**Protein abundance in human HEK293T cells grown in complete medium (rows 1–250 of 5766)**

Human embryonic kidney HEK293T cells were grown for 24 h in a defined DMEM-based medium containing the standard amount of cysteine, then lysed whole for label-free data-independent proteomics. These cells are the cysteine-replete reference in a study of how cysteine supply controls the cullin-RING E3 ligase substrate receptor LRRC58 and its substrate, the cysteine-catabolising enzyme cysteine dioxygenase 1 (CDO1).

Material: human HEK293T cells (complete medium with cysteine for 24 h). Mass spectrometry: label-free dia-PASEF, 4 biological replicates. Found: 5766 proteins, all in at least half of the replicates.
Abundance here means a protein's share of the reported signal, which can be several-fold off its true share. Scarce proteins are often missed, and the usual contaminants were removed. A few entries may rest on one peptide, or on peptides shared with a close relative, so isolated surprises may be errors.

Symbol,Protein,Amount (%)
H1-4,Histone H1.4,1.2
HSPE1,"10 kDa heat shock protein, mitochondrial",0.99
RPS27A,Ubiquitin-ribosomal protein eS31 fusion protein,0.93
NPM1,Nucleophosmin,0.79
H2AC21,Histone H2A type 2-B,0.78
H2BC12/H2BC12L/H2BC5/…,Histone H2B type 1-K,0.75
HNRNPD,Heterogeneous nuclear ribonucleoprotein D0,0.71
PPIA,Peptidyl-prolyl cis-trans isomerase A,0.69
RPLP2,Large ribosomal subunit protein P2,0.68
HNRNPA2B1,Heterogeneous nuclear ribonucleoproteins A2/B1,0.68
VIM,Vimentin,0.62
HNRNPDL,Heterogeneous nuclear ribonucleoprotein D-like,0.62
SRSF3,Serine/arginine-rich splicing factor 3,0.59
NCL,Nucleolin,0.59
EEF1D,Elongation factor 1-delta,0.59
EEF1B2,Elongation factor 1-beta,0.59
CALM1/CALM2/CALM3,Calmodulin-1,0.57
SUMO3,Small ubiquitin-related modifier 3,0.54
SOD1,Superoxide dismutase [Cu-Zn],0.53
SET,Protein SET,0.52
RPLP1,Large ribosomal subunit protein P1,0.52
FUS,RNA-binding protein FUS,0.52
H2AZ1/H2AZ2,Histone H2A.Z,0.49
H2AC4/H2AC11/H2AC7/…,Histone H2A type 1-B/E,0.47
TMSB10,Thymosin beta-10,0.47
RPS28,Small ribosomal subunit protein eS28,0.46
CFL1,Cofilin-1,0.46
TPI1,Triosephosphate isomerase,0.45
BANF1,Barrier-to-autointegration factor,0.45
ERH,Enhancer of rudimentary homolog,0.43
C1QBP,"Complement component 1 Q subcomponent-binding protein, mitochondrial",0.42
SRSF1,Serine/arginine-rich splicing factor 1,0.41
SERBP1,SERPINE1 mRNA-binding protein 1,0.41
TXN,Thioredoxin,0.41
RPS21,Small ribosomal subunit protein eS21,0.4
EIF5A,Eukaryotic translation initiation factor 5A-1,0.4
HNRNPA3,Heterogeneous nuclear ribonucleoprotein A3,0.38
MIF,Macrophage migration inhibitory factor,0.38
PTGES3,Prostaglandin E synthase 3,0.37
HMGB1,High mobility group protein B1,0.37
HSPA8,Heat shock cognate 71 kDa protein,0.37
SRSF2,Serine/arginine-rich splicing factor 2,0.36
STMN1,Stathmin,0.36
CALR,Calreticulin,0.35
HNRNPA1L2,Heterogeneous nuclear ribonucleoprotein A1-like 2,0.35
STIP1,Stress-induced-phosphoprotein 1,0.34
RANBP1,Ran-specific GTPase-activating protein,0.33
UCHL1,Ubiquitin carboxyl-terminal hydrolase isozyme L1,0.33
NACA,"Nascent polypeptide-associated complex subunit alpha, muscle-specific form",0.32
RPS12,Small ribosomal subunit protein eS12,0.32
YBX1,Y-box-binding protein 1,0.31
EIF1,Eukaryotic translation initiation factor 1,0.31
HMGB3,High mobility group protein B3,0.31
SRSF6,Serine/arginine-rich splicing factor 6,0.31
HNRNPAB,Heterogeneous nuclear ribonucleoprotein A/B,0.31
PFN1,Profilin-1,0.3
PRDX1,Peroxiredoxin-1,0.29
PARK7,Parkinson disease protein 7,0.29
SRSF7,Serine/arginine-rich splicing factor 7,0.29
NAP1L1,Nucleosome assembly protein 1-like 1,0.28
ANP32A,Acidic leucine-rich nuclear phosphoprotein 32 family member A,0.28
HSPA5,Endoplasmic reticulum chaperone BiP,0.28
TPM3,Tropomyosin alpha-3 chain,0.27
PRKCSH,Glucosidase 2 subunit beta,0.27
MRPL12,Large ribosomal subunit protein bL12m,0.27
COX5B,"Cytochrome c oxidase subunit 5B, mitochondrial",0.27
YWHAE,14-3-3 protein epsilon,0.27
NDUFAB1,"Acyl carrier protein, mitochondrial",0.26
MYL6,Myosin light polypeptide 6,0.26
P4HB,Protein disulfide-isomerase,0.25
TPM4,Tropomyosin alpha-4 chain,0.25
DBI,Acyl-CoA-binding protein,0.25
ACTG1,"Actin, cytoplasmic 2",0.25
TUBB3,Tubulin beta-3 chain,0.25
KHSRP,Far upstream element-binding protein 2,0.25
PRDX2,Peroxiredoxin-2,0.25
HINT1,Adenosine 5'-monophosphoramidase HINT1,0.24
RBBP7,Histone-binding protein RBBP7,0.24
FAU,Ubiquitin-like FUBI-ribosomal protein eS30 fusion protein,0.24
H2BC26,Histone H2B type 3-B,0.23
ALYREF,THO complex subunit 4,0.23
PRDX4,Peroxiredoxin-4,0.23
CSTB,Cystatin-B,0.22
PTMA,Prothymosin alpha,0.22
HSP90B1,Endoplasmin,0.22
ST13,Hsc70-interacting protein,0.22
HSPD1,"60 kDa heat shock protein, mitochondrial",0.22
NASP,Nuclear autoantigenic sperm protein,0.22
EWSR1,RNA-binding protein EWS,0.22
MTPN,Myotrophin,0.21
ENO1,Alpha-enolase,0.21
HNRNPC,Heterogeneous nuclear ribonucleoproteins C1/C2,0.21
CBX3,Chromobox protein homolog 3,0.21
YBX3,Y-box-binding protein 3,0.21
ACTBL2,Beta-actin-like protein 2,0.21
SRSF9,Serine/arginine-rich splicing factor 9,0.21
CCT3,T-complex protein 1 subunit gamma,0.2
RBM3,RNA-binding protein 3,0.2
PSAP,Prosaposin,0.2
FKBP1A,Peptidyl-prolyl cis-trans isomerase FKBP1A,0.2
HNRNPU,Heterogeneous nuclear ribonucleoprotein U,0.2
FUBP1,Far upstream element-binding protein 1,0.19
GAPDH,Glyceraldehyde-3-phosphate dehydrogenase,0.19
TBCA,Tubulin-specific chaperone A,0.19
TIMM13,Mitochondrial import inner membrane translocase subunit Tim13,0.19
HSP90AA1,Heat shock protein HSP 90-alpha,0.19
HSP90AB1,Heat shock protein HSP 90-beta,0.19
HMGB2,High mobility group protein B2,0.18
CLNS1A,Methylosome subunit pICln,0.18
NAP1L4,Nucleosome assembly protein 1-like 4,0.18
HSPA1L,Heat shock 70 kDa protein 1-like,0.18
HMGA1,High mobility group protein HMG-I/HMG-Y,0.18
UQCRH,"Cytochrome b-c1 complex subunit 6, mitochondrial",0.18
TPT1,Translationally-controlled tumor protein,0.18
ANP32E,Acidic leucine-rich nuclear phosphoprotein 32 family member E,0.18
SKA3,Spindle and kinetochore-associated protein 3,0.18
CNPY2,Protein canopy homolog 2,0.18
SAFB2,Scaffold attachment factor B2,0.17
RBM8A,RNA-binding protein 8A,0.17
SARNP,SAP domain-containing ribonucleoprotein,0.17
LSM3,U6 snRNA-associated Sm-like protein LSm3,0.17
RPL23A,Large ribosomal subunit protein uL23,0.17
PDIA3,Protein disulfide-isomerase A3,0.17
RAD23B,UV excision repair protein RAD23 homolog B,0.17
RPL39/RPL39P5,Large ribosomal subunit protein eL39,0.17
CANX,Calnexin,0.17
MYH9,Myosin-9,0.16
NEDD8,Ubiquitin-like protein NEDD8,0.16
HNRNPK,Heterogeneous nuclear ribonucleoprotein K,0.16
EEF1A2,Elongation factor 1-alpha 2,0.16
PFDN2,Prefoldin subunit 2,0.16
HNRNPF,Heterogeneous nuclear ribonucleoprotein F,0.16
TUBB,Tubulin beta chain,0.16
EIF4H,Eukaryotic translation initiation factor 4H,0.16
TXNDC17,Thioredoxin domain-containing protein 17,0.16
CKB,Creatine kinase B-type,0.16
BOLA2,BolA-like protein 2,0.16
NPM3,Nucleoplasmin-3,0.16
HSPA1A/HSPA1B,Heat shock 70 kDa protein 1A,0.15
UBE2L3,Ubiquitin-conjugating enzyme E2 L3,0.15
PDCD5,Programmed cell death protein 5,0.15
STMN2,Stathmin-2,0.15
DUT,"Deoxyuridine 5'-triphosphate nucleotidohydrolase, mitochondrial",0.15
RBBP4,Histone-binding protein RBBP4,0.15
NME1,Nucleoside diphosphate kinase A,0.15
COX5A,"Cytochrome c oxidase subunit 5A, mitochondrial",0.15
FABP5,Fatty acid-binding protein 5,0.15
MYH10,Myosin-10,0.15
LDHB,L-lactate dehydrogenase B chain,0.15
COX6B1,Cytochrome c oxidase subunit 6B1,0.15
SKP1,S-phase kinase-associated protein 1,0.15
FKBP3,Peptidyl-prolyl cis-trans isomerase FKBP3,0.14
ATP5F1D,"ATP synthase F(1) complex subunit delta, mitochondrial",0.14
HDGF,Hepatoma-derived growth factor,0.14
ATP5IF1,"ATPase inhibitor, mitochondrial",0.14
HNRNPM,Heterogeneous nuclear ribonucleoprotein M,0.14
RCN1,Reticulocalbin-1,0.14
SF3B2,Splicing factor 3B subunit 2,0.14
SAFB,Scaffold attachment factor B1,0.14
DPY30,Protein dpy-30 homolog,0.14
ALDOA,Fructose-bisphosphate aldolase A,0.14
HSPA9,"Stress-70 protein, mitochondrial",0.14
HNRNPH1,Heterogeneous nuclear ribonucleoprotein H,0.14
SDE2,Splicing regulator SDE2,0.14
ACTA1,"Actin, alpha skeletal muscle",0.14
SUMO2,Small ubiquitin-related modifier 2,0.14
PDLIM1,PDZ and LIM domain protein 1,0.13
LMNB1,Lamin-B1,0.13
CALU,Calumenin,0.13
CBX5,Chromobox protein homolog 5,0.13
SUMO1,Small ubiquitin-related modifier 1,0.13
TRAP1,"Heat shock protein 75 kDa, mitochondrial",0.13
CHCHD2,Coiled-coil-helix-coiled-coil-helix domain-containing protein 2,0.13
TUBB4A,Tubulin beta-4A chain,0.13
CAPRIN1,Caprin-1,0.13
H1-3,Histone H1.3,0.13
TAF15,TATA-binding protein-associated factor 2N,0.13
HNRNPA1,Heterogeneous nuclear ribonucleoprotein A1,0.13
CBX1,Chromobox protein homolog 1,0.13
LAMP2,Lysosome-associated membrane glycoprotein 2,0.13
YWHAZ,14-3-3 protein zeta/delta,0.13
HNRNPA0,Heterogeneous nuclear ribonucleoprotein A0,0.12
TMPO,"Lamina-associated polypeptide 2, isoform alpha",0.12
LSM8,U6 snRNA-associated Sm-like protein LSm8,0.12
RPL31,Large ribosomal subunit protein eL31,0.12
TUBA1C,Tubulin alpha-1C chain,0.12
CIRBP,Cold-inducible RNA-binding protein,0.12
UIMC1,BRCA1-A complex subunit RAP80,0.12
HSP90AB4P,Putative heat shock protein HSP 90-beta 4,0.12
PDAP1,28 kDa heat- and acid-stable phosphoprotein,0.12
ERP29,Endoplasmic reticulum resident protein 29,0.12
JPT1,Jupiter microtubule associated homolog 1,0.12
LSM7,U6 snRNA-associated Sm-like protein LSm7,0.12
RPS19,Small ribosomal subunit protein eS19,0.12
SNRPC,U1 small nuclear ribonucleoprotein C,0.12
SRP9,Signal recognition particle 9 kDa protein,0.12
CLTA,Clathrin light chain A,0.12
RPL29,Large ribosomal subunit protein eL29,0.11
TIMM8B,Mitochondrial import inner membrane translocase subunit Tim8 B,0.11
ENY2,Transcription and mRNA export factor ENY2,0.11
TXNDC5,Thioredoxin domain-containing protein 5,0.11
ATP5PD,"ATP synthase peripheral stalk subunit d, mitochondrial",0.11
DENR,Density-regulated protein,0.11
PPA1,Inorganic pyrophosphatase,0.11
EEF1A1,Elongation factor 1-alpha 1,0.11
CDV3,Protein CDV3 homolog,0.11
JPT2,Jupiter microtubule associated homolog 2,0.11
NUCKS1,Nuclear ubiquitous casein and cyclin-dependent kinase substrate 1,0.11
MANF,Mesencephalic astrocyte-derived neurotrophic factor,0.11
H4C1,Histone H4,0.11
MYL12A,Myosin regulatory light chain 12A,0.11
RPS25,Small ribosomal subunit protein eS25,0.11
TMA7B/TMA7,Translation machinery-associated protein 7B,0.11
BTF3,Transcription factor BTF3,0.1
DNAJC8,DnaJ homolog subfamily C member 8,0.1
CSTF2,Cleavage stimulation factor subunit 2,0.1
PFDN6,Prefoldin subunit 6,0.1
THRAP3,Thyroid hormone receptor-associated protein 3,0.1
UBAP2L,Ubiquitin-associated protein 2-like,0.1
ACP1,Low molecular weight phosphotyrosine protein phosphatase,0.1
HSPA4,Heat shock 70 kDa protein 4,0.1
UBQLN4,Ubiquilin-4,0.1
RBMX,"RNA-binding motif protein, X chromosome",0.1
MAP4,Microtubule-associated protein 4,0.1
TXNDC12,Thioredoxin domain-containing protein 12,0.1
RCN2,Reticulocalbin-2,0.1
PRDX5,"Peroxiredoxin-5, mitochondrial",0.099
NOLC1,Nucleolar and coiled-body phosphoprotein 1,0.098
SRRM2,Serine/arginine repetitive matrix protein 2,0.098
GCSH,"Glycine cleavage system H protein, mitochondrial",0.098
SRSF4,Serine/arginine-rich splicing factor 4,0.097
TCOF1,Treacle protein,0.096
ZNF106,Zinc finger protein 106,0.096
PGRMC1,Membrane-associated progesterone receptor component 1,0.094
TRA2B,Transformer-2 protein homolog beta,0.093
EDF1,Endothelial differentiation-related factor 1,0.093
LSM5,U6 snRNA-associated Sm-like protein LSm5,0.092
COA6,Cytochrome c oxidase assembly factor 6 homolog,0.091
SFPQ,"Splicing factor, proline- and glutamine-rich",0.091
DCTN2,Dynactin subunit 2,0.09
DDT,D-dopachrome decarboxylase,0.088
PEBP1,Phosphatidylethanolamine-binding protein 1,0.088
EIF6,Eukaryotic translation initiation factor 6,0.087
PKM,Pyruvate kinase PKM,0.087
SRSF5,Serine/arginine-rich splicing factor 5,0.086
TRIR,Telomerase RNA component interacting RNase,0.086
DSG2,Desmoglein-2,0.086
SPTAN1,"Spectrin alpha chain, non-erythrocytic 1",0.086
GLO1,Lactoylglutathione lyase,0.086
EIF1AX,"Eukaryotic translation initiation factor 1A, X-chromosomal",0.085

The most abundant proteins are the usual highly expressed housekeeping proteins of a proliferating cell line: linker and core histones, nucleophosmin, nucleolin, hnRNPs, translation elongation factors and cyclophilin A.